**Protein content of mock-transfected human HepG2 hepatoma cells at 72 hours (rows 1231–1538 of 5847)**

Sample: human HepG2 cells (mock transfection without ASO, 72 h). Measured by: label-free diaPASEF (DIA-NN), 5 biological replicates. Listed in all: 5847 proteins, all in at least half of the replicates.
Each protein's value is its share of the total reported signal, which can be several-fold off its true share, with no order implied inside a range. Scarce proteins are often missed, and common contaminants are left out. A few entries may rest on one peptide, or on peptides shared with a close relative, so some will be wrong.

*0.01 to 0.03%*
Gene	Name
AASS	Alpha-aminoadipic semialdehyde synthase, mitochondrial
ABCD3	ATP-binding cassette sub-family D member 3
ABCE1	ATP-binding cassette sub-family E member 1
ABHD10	Palmitoyl-protein thioesterase ABHD10, mitochondrial
ABHD14B	Putative protein-lysine deacylase ABHD14B
ABHD4	(Lyso)-N-acylphosphatidylethanolamine lipase
ACACA	Acetyl-CoA carboxylase 1
ACADS	Short-chain specific acyl-CoA dehydrogenase, mitochondrial
ACOT13	Acyl-coenzyme A thioesterase 13
ACTA1	Actin, alpha skeletal muscle
ACTC1	Actin, alpha cardiac muscle 1
ACTL6A	Actin-like protein 6A
ACTR1A	Alpha-centractin
AGFG2	Arf-GAP domain and FG repeat-containing protein 2
AHCTF1	Protein ELYS
AIP	AH receptor-interacting protein
AK1	Adenylate kinase isoenzyme 1
AKR1C1	Aldo-keto reductase family 1 member C1
AKR7A2	Aflatoxin B1 aldehyde reductase member 2
ALCAM	CD166 antigen
ALDH3A1	Aldehyde dehydrogenase, dimeric NADP-preferring
ALDH5A1	Succinate-semialdehyde dehydrogenase, mitochondrial
ANKRD44	Serine/threonine-protein phosphatase 6 regulatory ankyrin repeat subunit B
AP1M1	AP-1 complex subunit mu-1
AP2A2	AP-2 complex subunit alpha-2
AP2B1	AP-2 complex subunit beta
ARHGAP1	Rho GTPase-activating protein 1
ARHGAP17	Rho GTPase-activating protein 17
ARL8B	ADP-ribosylation factor-like protein 8B
ARPC1B	Actin-related protein 2/3 complex subunit 1B
ARPC5	Actin-related protein 2/3 complex subunit 5
ASL	Argininosuccinate lyase
ATP2A1	Sarcoplasmic/endoplasmic reticulum calcium ATPase 1
ATP5MK	ATP synthase F(0) complex subunit k, mitochondrial
ATP5PF	ATP synthase peripheral stalk subunit F6, mitochondrial
ATP6V0D1	V-type proton ATPase subunit d 1
ATP6V1A	V-type proton ATPase catalytic subunit A
ATP6V1B2	V-type proton ATPase subunit B, brain isoform
ATXN10	Ataxin-10
ATXN2L	Ataxin-2-like protein
BAX	Apoptosis regulator BAX
BCLAF1	Bcl-2-associated transcription factor 1
BOP1	Ribosome biogenesis protein BOP1
BRIX1	Ribosome biogenesis protein BRX1 homolog
BTF3L4	Transcription factor BTF3 homolog 4
C4A	Complement C4-A
CAB39L	Calcium-binding protein 39-like
CAPZA2	F-actin-capping protein subunit alpha-2
CARS1	Cysteine--tRNA ligase, cytoplasmic
CBX1	Chromobox protein homolog 1
CCAR1	Cell division cycle and apoptosis regulator protein 1
CCDC43	Coiled-coil domain-containing protein 43
CCDC47	PAT complex subunit CCDC47
CDC5L	Cell division cycle 5-like protein
CDV3	Protein CDV3 homolog
CFAP20	Cilia- and flagella-associated protein 20
CFDP1	Craniofacial development protein 1
CHD3	Chromodomain-helicase-DNA-binding protein 3
CLINT1	Clathrin interactor 1
CLNS1A	Methylosome subunit pICln
CLUH	Clustered mitochondria protein homolog
CNN3	Calponin-3
COPS4	COP9 signalosome complex subunit 4
CORO1B	Coronin-1B
CPSF6	Cleavage and polyadenylation specificity factor subunit 6
CRTAP	Cartilage-associated protein
CSDE1	Cold shock domain-containing protein E1
CSTF2	Cleavage stimulation factor subunit 2
CTBP1	C-terminal-binding protein 1
CTH	Cystathionine gamma-lyase
CTPS1	CTP synthase 1
CTTN	Src substrate cortactin
CUL3	Cullin-3
DAZAP1	DAZ-associated protein 1
DCTN2	Dynactin subunit 2
DDX19A	ATP-dependent RNA helicase DDX19A
DDX27	Probable ATP-dependent RNA helicase DDX27
DDX42	ATP-dependent RNA helicase DDX42
DDX47	Probable ATP-dependent RNA helicase DDX47
DENR	Density-regulated protein
DHRS4L1	Putative dehydrogenase/reductase SDR family member 4-like 1
DHX30	ATP-dependent RNA helicase DHX30
DIABLO	Diablo IAP-binding mitochondrial protein
DKC1	H/ACA ribonucleoprotein complex subunit DKC1
DLGAP4	Disks large-associated protein 4
DNAJA3	DnaJ homolog subfamily A member 3, mitochondrial
DNAJC3	DnaJ homolog subfamily C member 3
DNAJC9	DnaJ homolog subfamily C member 9
DNM3	Dynamin-3
DPM1	Dolichol-phosphate mannosyltransferase subunit 1
DPP3	Dipeptidyl peptidase 3
DRG1	Developmentally-regulated GTP-binding protein 1
DSG2	Desmoglein-2
DYNC1LI2	Cytoplasmic dynein 1 light intermediate chain 2
EBNA1BP2	Probable rRNA-processing protein EBP2
EDF1	Endothelial differentiation-related factor 1
EEA1	Early endosome antigen 1
EHD1	EH domain-containing protein 1
EHHADH	Peroxisomal bifunctional enzyme
EIF2B1	Translation initiation factor eIF2B subunit alpha
EIF2S3	Eukaryotic translation initiation factor 2 subunit 3
EIF3G	Eukaryotic translation initiation factor 3 subunit G
EIF4B	Eukaryotic translation initiation factor 4B
EIF4EBP1	Eukaryotic translation initiation factor 4E-binding protein 1
ELOB	Elongin-B
EMG1	Ribosomal RNA small subunit methyltransferase NEP1
ENOPH1	Enolase-phosphatase E1
ERH	Enhancer of rudimentary homolog
ERLIN2	Erlin-2
ESYT1	Extended synaptotagmin-1
FAM98B	Protein FAM98B
FARP1	FERM, ARHGEF and pleckstrin domain-containing protein 1
FBXO22	F-box only protein 22
FLOT1	Flotillin-1
FTSJ3	pre-rRNA 2'-O-ribose RNA methyltransferase FTSJ3
FXN	Frataxin, mitochondrial
GAA	Lysosomal alpha-glucosidase
GALK1	Galactokinase
GAMT	Guanidinoacetate N-methyltransferase
GCLC	Glutamate--cysteine ligase catalytic subunit
GCLM	Glutamate--cysteine ligase regulatory subunit
GCN1	Stalled ribosome sensor GCN1
GET3	ATPase GET3
GFM1	Elongation factor G, mitochondrial
GFPT2	Glutamine--fructose-6-phosphate aminotransferase [isomerizing] 2
GLB1	Beta-galactosidase
GNAI3	Guanine nucleotide-binding protein G(i) subunit alpha-3
GNAS	Guanine nucleotide-binding protein G(s) subunit alpha isoforms short
GNPDA1	Glucosamine-6-phosphate deaminase 1
GOLGB1	Golgin subfamily B member 1
GPS1	COP9 signalosome complex subunit 1
GTF2I	General transcription factor II-I
GTPBP4	GTP-binding protein 4
GYG1	Glycogenin-1
H2AC21	Histone H2A type 2-B
HGD	Homogentisate 1,2-dioxygenase
HIBADH	3-hydroxyisobutyrate dehydrogenase, mitochondrial
HINT2	Adenosine 5'-monophosphoramidase HINT2
HNRNPUL1	Heterogeneous nuclear ribonucleoprotein U-like protein 1
HSD17B10	3-hydroxyacyl-CoA dehydrogenase type-2
IWS1	Protein IWS1 homolog
KTN1	Kinectin
LARP1	La-related protein 1
LARS1	Leucine--tRNA ligase, cytoplasmic
LDAH	Lipid droplet-associated hydrolase
LIPA	Lysosomal acid lipase/cholesteryl ester hydrolase
LRPAP1	Alpha-2-macroglobulin receptor-associated protein
LSM2	U6 snRNA-associated Sm-like protein LSm2
LSM7	U6 snRNA-associated Sm-like protein LSm7
LSM8	U6 snRNA-associated Sm-like protein LSm8
LYN	Tyrosine-protein kinase Lyn
LZIC	Protein LZIC
MACROH2A2	Core histone macro-H2A.2
MAGT1	Dolichyl-diphosphooligosaccharide--protein glycosyltransferase subunit MAGT1
MAL2	Protein MAL2
MAN1A1	Mannosyl-oligosaccharide 1,2-alpha-mannosidase IA
MAP1LC3B2	Microtubule-associated protein 1 light chain 3 beta 2
MAPK14	Mitogen-activated protein kinase 14
MAT1A	S-adenosylmethionine synthase isoform type-1
MAT2B	Methionine adenosyltransferase 2 subunit beta
MCM5	DNA replication licensing factor MCM5
MCM6	DNA replication licensing factor MCM6
MCM7	DNA replication licensing factor MCM7
MMUT	Methylmalonyl-CoA mutase, mitochondrial
MOB4	MOB-like protein phocein
MRPL1	Large ribosomal subunit protein uL1m
MRPL15	Large ribosomal subunit protein uL15m
MRPL3	Large ribosomal subunit protein uL3m
MRPL39	Large ribosomal subunit protein mL39
MRPL4	Large ribosomal subunit protein uL4m
MRPL44	Large ribosomal subunit protein mL44
MRPL53	Large ribosomal subunit protein mL53
MRPL58	Large ribosomal subunit protein mL62
MRPS10	Small ribosomal subunit protein uS10m
MRPS24	Small ribosomal subunit protein uS3m
MRPS28	Small ribosomal subunit protein bS1m
MRPS7	Small ribosomal subunit protein uS7m
MSH6	DNA mismatch repair protein Msh6
MTCH2	Mitochondrial carrier homolog 2
MTCL2	Microtubule cross-linking factor 2
MTFP1	Mitochondrial fission process protein 1
MYG1	MYG1 exonuclease
MYLK	Myosin light chain kinase, smooth muscle
MYO1C	Unconventional myosin-Ic
NAMPT	Nicotinamide phosphoribosyltransferase
NAPA	Alpha-soluble NSF attachment protein
NAT10	RNA cytidine acetyltransferase
NCBP1	Nuclear cap-binding protein subunit 1
NCKAP1	Nck-associated protein 1
NDUFA11	NADH dehydrogenase [ubiquinone] 1 alpha subcomplex subunit 11
NDUFA12	NADH dehydrogenase [ubiquinone] 1 alpha subcomplex subunit 12
NDUFA7	NADH dehydrogenase [ubiquinone] 1 alpha subcomplex subunit 7
NDUFA9	NADH dehydrogenase [ubiquinone] 1 alpha subcomplex subunit 9, mitochondrial
NDUFAF3	NADH dehydrogenase [ubiquinone] 1 alpha subcomplex assembly factor 3
NDUFC2	NADH dehydrogenase [ubiquinone] 1 subunit C2
NDUFV1	NADH dehydrogenase [ubiquinone] flavoprotein 1, mitochondrial
NNMT	Nicotinamide N-methyltransferase
NPC2	NPC intracellular cholesterol transporter 2
NPLOC4	Nuclear protein localization protein 4 homolog
NPM3	Nucleoplasmin-3
NSUN2	RNA cytosine C(5)-methyltransferase NSUN2
NUDCD1	NudC domain-containing protein 1
OGDH	2-oxoglutarate dehydrogenase complex component E1
PBDC1	Protein PBDC1
PDE12	2',5'-phosphodiesterase 12
PDE3B	cGMP-inhibited 3',5'-cyclic phosphodiesterase 3B
PDIA5	Protein disulfide-isomerase A5
PEPD	Xaa-Pro dipeptidase
PES1	Pescadillo homolog
PFDN4	Prefoldin subunit 4
PFDN6	Prefoldin subunit 6
PFN2	Profilin-2
PGM2	Phosphopentomutase
PGM3	Phosphoacetylglucosamine mutase
PLCG1	1-phosphatidylinositol 4,5-bisphosphate phosphodiesterase gamma-1
PLIN2	Perilipin-2
PLPBP	Pyridoxal phosphate homeostasis protein
POLR2E	DNA-directed RNA polymerases I, II, and III subunit RPABC1
PPIC	Peptidyl-prolyl cis-trans isomerase C
PPP1R7	Protein phosphatase 1 regulatory subunit 7
PPP3CB	Serine/threonine-protein phosphatase 2B catalytic subunit beta isoform
PRC1	Protein regulator of cytokinesis 1
PRKACA	cAMP-dependent protein kinase catalytic subunit alpha
PSMA2	Proteasome subunit alpha type-2
PSMA8	Proteasome subunit alpha-type 8
PSMB5	Proteasome subunit beta type-5
PSMC4	26S proteasome regulatory subunit 6B
PSMD9	26S proteasome non-ATPase regulatory subunit 9
PTK7	Inactive tyrosine-protein kinase 7
PTPA	Serine/threonine-protein phosphatase 2A activator
PTPN1	Tyrosine-protein phosphatase non-receptor type 1
PUF60	Poly(U)-binding-splicing factor PUF60
PYM1	Partner of Y14 and mago
RAB18	Ras-related protein Rab-18
RAD23A	UV excision repair protein RAD23 homolog A
RANGAP1	Ran GTPase-activating protein 1
RBBP9	Serine hydrolase RBBP9
RBM12	RNA-binding protein 12
RBM4B	RNA-binding protein 4B
RCC2	Protein RCC2
RDX	Radixin
RECQL	ATP-dependent DNA helicase Q1
RNASET2	Ribonuclease T2
RNPS1	RNA-binding protein with serine-rich domain 1
RPF2	Ribosome production factor 2 homolog
RPS27A	Ubiquitin-ribosomal protein eS31 fusion protein
RRP1	Ribosomal RNA processing protein 1 homolog A
RSU1	Ras suppressor protein 1
RTRAF	RNA transcription, translation and transport factor protein
SAMHD1	Deoxynucleoside triphosphate triphosphohydrolase SAMHD1
SAP18	Histone deacetylase complex subunit SAP18
SART3	Spliceosome associated factor 3, U4/U6 recycling protein
SCCPDH	Saccharopine dehydrogenase-like oxidoreductase
SEC24C	Protein transport protein Sec24C
SEPHS1	Selenide, water dikinase 1
SEPTIN8	Septin-8
SF1	Splicing factor 1
SF3B6	Splicing factor 3B subunit 6
SKIC8	Superkiller complex protein 8
SLC7A5	Large neutral amino acids transporter small subunit 1
SMARCC2	SWI/SNF complex subunit SMARCC2
SMC3	Structural maintenance of chromosomes protein 3
SMS	Spermine synthase
SNX5	Sorting nexin-5
SPCS1	Signal peptidase complex subunit 1
SPR	Sepiapterin reductase
SRRM2	Serine/arginine repetitive matrix protein 2
SRSF5	Serine/arginine-rich splicing factor 5
STARD10	START domain-containing protein 10
STK26	Serine/threonine-protein kinase 26
STRAP	Serine-threonine kinase receptor-associated protein
SUCLG1	Succinate--CoA ligase [ADP/GDP-forming] subunit alpha, mitochondrial
TACO1	Translational activator of cytochrome c oxidase 1
TECR	Very-long-chain enoyl-CoA reductase
TFRC	Transferrin receptor protein 1
THEM6	Protein THEM6
TIAL1	Nucleolysin TIAR
TIMM8A	Mitochondrial import inner membrane translocase subunit Tim8 A
TM9SF3	Transmembrane 9 superfamily member 3
TMEM43	Transmembrane protein 43
TMT1A	Thiol S-methyltransferase TMT1A
TNPO1	Transportin-1
TPP1	Tripeptidyl-peptidase 1
TPR	Nucleoprotein TPR
TRAM1	Translocating chain-associated membrane protein 1
TRMT10C	tRNA methyltransferase 10 homolog C
TTC38	Tetratricopeptide repeat protein 38
TUBB3	Tubulin beta-3 chain
UBA6	Ubiquitin-like modifier-activating enzyme 6
UBE2L5	Ubiquitin-conjugating enzyme E2 L5
UBE2M	NEDD8-conjugating enzyme Ubc12
UFD1	Ubiquitin recognition factor in ER-associated degradation protein 1
UPF1	Regulator of nonsense transcripts 1
UQCR10	Cytochrome b-c1 complex subunit 9
USP10	Ubiquitin carboxyl-terminal hydrolase 10
UTP18	U3 small nucleolar RNA-associated protein 18 homolog
VBP1	Prefoldin subunit 3
VCL	Vinculin
VMA21	Vacuolar ATPase assembly integral membrane protein VMA21
VPS4A	Vacuolar protein sorting-associated protein 4A
VTA1	Vacuolar protein sorting-associated protein VTA1 homolog
WASL	Actin nucleation-promoting factor WASL
WDR18	WD repeat-containing protein 18
XPO7	Exportin-7
XRN2	5'-3' exoribonuclease 2
YKT6	Synaptobrevin homolog YKT6
ZMAT2	Zinc finger matrin-type protein 2
ZMPSTE24	CAAX prenyl protease 1 homolog